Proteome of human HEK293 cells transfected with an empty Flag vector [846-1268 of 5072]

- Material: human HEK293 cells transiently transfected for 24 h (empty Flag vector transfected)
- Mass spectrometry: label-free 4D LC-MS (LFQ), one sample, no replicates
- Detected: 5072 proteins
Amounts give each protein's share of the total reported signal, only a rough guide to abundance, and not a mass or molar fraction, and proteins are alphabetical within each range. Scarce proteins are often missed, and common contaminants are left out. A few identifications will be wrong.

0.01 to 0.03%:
- AASDHPPT
- ABCF1
- ACAA2
- ACAT2
- ACIN1
- ACO2
- ACTL6A
- ADRM1
- ADSL
- ADSS2
- AIMP1
- AIP
- AKAP12
- AKR1A1
- AKR1B1
- ALDH16A1
- ALDH2
- ALDH9A1
- ANXA11
- ANXA7
- ARF4
- ARL8A
- ARMC8
- ARPC3
- ARPC4
- ASNS
- ATAD3A
- ATAD3B
- ATOX1
- ATP5PF
- ATP6V0A2
- ATP6V0D1
- ATP6V1A
- ATP6V1B2
- ATXN10
- B2M
- BAG2
- BASP1
- BCAS2
- BLMH
- BLVRA
- BLVRB
- BOP1
- BRIX1
- BTF3L4
- CADM1
- CALD1
- CAPN1
- CAPNS1
- CARM1
- CBX5
- CCAR2
- CCDC124
- CCDC47
- CD151
- CD63
- CD9
- CDC5L
- CDK4
- CERS2
- CHCHD3
- CHD4
- CHMP4B
- CHURC1
- CIRBP
- CISD2
- CKAP5
- CKMT1A
- CLIC4
- CLINT1
- CLNS1A
- CLPP
- CMBL
- CMPK1
- CNP
- COA3
- COPA
- COPB2
- COPS3
- COPS4
- COPS5
- COPS8
- CORO1C
- COTL1
- CSDE1
- CSNK2A1/CSNK2A3
- CSTF2
- CSTF3
- CTBP2
- CTNNA1
- CYB5A
- CYC1
- CZIB
- DBN1
- DCK
- DCTPP1
- DDX1
- DDX19A
- DDX39A
- DERL1
- DHCR7
- DKC1
- DLAT
- DLST
- DNAAF5
- DNAJA2
- DNAJB1
- DNAJB11
- DNAJC7
- DNM1L
- DPP3
- DPY30
- DPYSL3
- DR1
- DYNC1I2
- ECH1
- EED
- EIF4E
- EIF4G2
- EIF5
- EIF5B
- EMD
- EMG1
- EPHX1
- ERLIN2
- ERO1A
- ERP44
- ESYT1
- EXOSC3
- FAM162A
- FAM98B
- FKBP2
- FKBP5
- FLNB
- FLNC
- FTL
- G3BP2
- GABARAPL2
- GAR1
- GCN1
- GCSH
- GGCT
- GID8
- GIPC1
- GLOD4
- GNAS
- GNB2
- GNL2
- GOT1
- GPX4
- GRSF1
- GRWD1
- GTPBP4
- H1-10
- HADHA
- HADHB
- HARS1
- HAT1
- HCFC1
- HDAC2
- HDGFL2
- HIGD1A/HIGD1C
- HK1
- HNRNPUL1
- HSPBP1
- IARS2
- IDH2
- IDI1
- IGBP1
- IGF2BP3
- IGF2R
- ISYNA1
- ITM2C
- ITPA
- JPT2
- KARS1
- KIF21A
- KLC2
- KPNA1
- KPNA4
- KPNA6/KPNA5
- LAMP1
- LAP3
- LARP1
- LETM1
- LIMA1
- LMAN2
- LMNB2
- LPCAT1
- LRRC47
- LSM12
- LSM4
- LSM8
- LUC7L3
- LYAR
- M6PR
- MAD2L1
- MAGED2
- MANF
- MAP4
- MARCKSL1
- ME2
- MGST3
- MLEC
- MOB1A/MOB1B
- MOGS
- MRPS17
- MRPS25
- MRPS9
- MRTO4
- MSH2
- MSH6
- MT-ATP8
- MTA2
- MTREX
- MYBBP1A
- MYDGF
- MYH10
- NAA10
- NAA15
- NAE1
- NANS
- NAT10
- NDFIP2
- NDUFA5
- NDUFB11
- NDUFS3
- NDUFS8
- NDUFV2
- NEDD8
- NHP2
- NIFK
- NIPSNAP3A
- NMT1
- NOMO3/NOMO2
- NOP2
- NOP56
- NOP58
- NOSIP
- NSDHL
- NSFL1C
- NUBP1
- NUCB2
- NUDT21
- NUP155
- NUP93
- OCIAD1
- OCIAD2
- OLA1
- OSBP
- PAFAH1B1
- PAIP1
- PATL1
- PBK
- PCNP
- PDCD4
- PDCD6IP
- PDS5A
- PEPD
- PFAS
- PFDN1
- PFDN6
- PFKL
- PFKM
- PGD
- PGLS
- PGP
- PGRMC2
- PIN1
- PITPNB
- PLIN3
- PLP2
- PLRG1
- PMPCB
- POLA2
- POLE3
- POLR3A
- PPIL1
- PPP1CB
- PPP2R2A
- PPP5C
- PPT1
- PRIM2
- PRKAR1A
- PRMT5
- PRPF6
- PSAT1
- PSIP1
- PSMC6
- PSMD10
- PSMF1
- PTPN1
- PTRH2
- PYGL
- QARS1
- RAB10
- RAB1A
- RAB2A
- RAB8A
- RAB9A
- RAD50
- RAP2C
- RBBP7
- RBM12
- RBM4
- RCN2
- RDX
- RECQL
- REEP5
- RER1
- RFC2
- RHOG
- RNF2
- RNF213
- RNPEP
- RO60
- RPA1
- RPA2
- RPA3
- RPL39P5/RPL39
- RPRD1B
- RPS6KA3
- RRBP1
- RRM2
- RTRAF
- SAE1
- SARS1
- SCAMP3
- SCP2
- SCRN1
- SDCBP
- SDHB
- SEC23A
- SEC23B
- SEPTIN9
- SETX
- SF3A2
- SF3B5
- SF3B6
- SFXN3
- SLC25A1
- SLC25A13
- SLC25A6
- SLC38A2
- SLC7A1
- SLIRP
- SMARCA5
- SMC2
- SMC3
- SMC4
- SMU1
- SNRNP40
- SNRPB2
- SNX2
- SNX6
- SPCS2
- SPCS3
- SRBD1
- SRI
- SRM
- SRP72
- SRPRB
- SRRM1
- SRRM2
- SRRT
- SRSF5
- SSR1
- STAU1
- STT3A
- STT3B
- STUB1
- SUCLG1
- SUGT1
- SYAP1
- TACO1
- TCOF1
- TECR
- TFAM
- TIAL1
- TIGAR
- TIMM13
- TIMM23/TIMM23B
- TK1
- TLN1
- TM9SF3
- TMED7
- TMEM205
- TMEM97
- TOMM20
- TOMM34
- TOMM70
- TRA2A
- TRIM25
- TRIP13
- TRMT112
- TSFM
- TSNAX
- TSPAN3
- TTC1
- TUBB6
- TWF1
- TXNDC12
- TXNL1
- TYMS
- UAP1
- UBE2A
- UBQLN1
- UCHL5
- UFD1
- UQCRB
- USP14
- VARS1
- VAT1
- VPS29
- VPS35
- WARS1
- WBP11
- WDR12
- WDR77
- XRN2
- ZNF207
- ZNF326
- ZRANB2